## Hex2Cer 24:1

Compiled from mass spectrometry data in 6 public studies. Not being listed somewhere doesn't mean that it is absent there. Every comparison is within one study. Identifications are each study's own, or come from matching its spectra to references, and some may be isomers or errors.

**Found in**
* blood plasma (Homo sapiens)	2 studies
* blood serum (Homo sapiens)	1 study
* MCF-7 cells (Homo sapiens)	1 study
* T-47D cells (Homo sapiens)	1 study
* A549 cells (Homo sapiens)	1 study
* bone marrow-derived macrophages (Mus musculus)	1 study

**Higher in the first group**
* TLR2 ligand (48 h) vs untreated — bone marrow-derived macrophages from male C57BL/6J mice — 1.6-fold (n=4)
* TLR3 ligand (48 h) vs untreated — bone marrow-derived macrophages from male C57BL/6J mice — 2.1-fold (n=4)
* TLR9 ligand (48 h) vs untreated — bone marrow-derived macrophages from male C57BL/6J mice — 4-fold (n=4)
* TLR2 ligand (48 h) vs untreated — bone marrow-derived macrophages differentiated in culture from C57BL/6J mice — 3.7-fold (n=4)
* TLR3 ligand (48 h) vs untreated — bone marrow-derived macrophages differentiated in culture from C57BL/6J mice — 2.4-fold (n=4)
* TLR4 ligand (48 h) vs untreated — bone marrow-derived macrophages differentiated in culture from C57BL/6J mice — 1.6-fold (n=4)
* TLR7 ligand (48 h) vs untreated — bone marrow-derived macrophages differentiated in culture from C57BL/6J mice — 3.5-fold (n=4)
* TLR9 ligand (48 h) vs untreated — bone marrow-derived macrophages differentiated in culture from C57BL/6J mice — 4.3-fold (n=4)
* TLR3 ligand (48 h) vs untreated — bone marrow-derived macrophages from C57BL/6J mice — 2.2-fold (n=4)
* TLR9 ligand (48 h) vs untreated — bone marrow-derived macrophages from C57BL/6J mice — 3.5-fold (n=4)
* TLR4 ligand (48 h) vs untreated, in MyD88 knockout — bone marrow-derived macrophages from C57BL/6J mice — 2.4-fold (n=4)
* interferon-beta vs untreated — bone marrow-derived macrophages from C57BL/6J mice, wild-type — 2.3-fold (n=4)
* TLR3 ligand vs untreated — bone marrow-derived macrophages from C57BL/6J mice, wild-type — 3.3-fold (n=4)
* TLR4 ligand vs untreated — bone marrow-derived macrophages from C57BL/6J mice, wild-type — 5.2-fold (n=4)
* giredestrant (1 nM, 7 days) vs DMSO — human T-47D breast cancer cells — 2.6-fold (n=4)
* palbociclib (200 nM, 7 days) vs DMSO — human T-47D breast cancer cells — 2.5-fold (n=4)
* giredestrant plus palbociclib (7 days) vs DMSO — human T-47D breast cancer cells — 3.4-fold (n=4)

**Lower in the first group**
* acetylated LDL preload vs untreated — bone marrow-derived macrophages from male C57BL/6J mice — 1.6-fold (n=4)
* interferon-gamma vs untreated, in IFNAR knockout cells — bone marrow-derived macrophages from C57BL/6J mice, IFNAR knockout — quantified only in untreated (n=4)
* TLR4 ligand plus interferon-gamma vs untreated, in IFNAR knockout cells — bone marrow-derived macrophages from C57BL/6J mice, IFNAR knockout — quantified only in untreated (n=4)